# PA3838 (Probable ATP-binding component of ABC transporter), Pseudomonas aeruginosa

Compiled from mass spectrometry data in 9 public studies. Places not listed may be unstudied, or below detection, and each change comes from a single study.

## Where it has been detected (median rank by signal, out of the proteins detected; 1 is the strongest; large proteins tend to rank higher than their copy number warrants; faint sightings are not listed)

* cultured cells (Pseudomonas aeruginosa with Pseudomonas phage WCHPA-P1) — rank 1300 of 3400 (1 study)
* cultured cells — rank 1300 of 3100 (8 studies, middle half 1100 to 1400)
* cultured cells (Pseudomonas aeruginosa with Pseudomonas phage phiKZ) — rank 1700 of 3300 (1 study)
* intracellular in epithelial cells (Pseudomonas aeruginosa with Homo sapiens) — rank 2400 of 4200 (1 study)

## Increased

* carbenicillin (4 h) vs untreated 4 h control — Pseudomonas aeruginosa clinical isolate LESB58 grown in cation-adjusted Mueller-Hinton broth — 1.6x (n=4)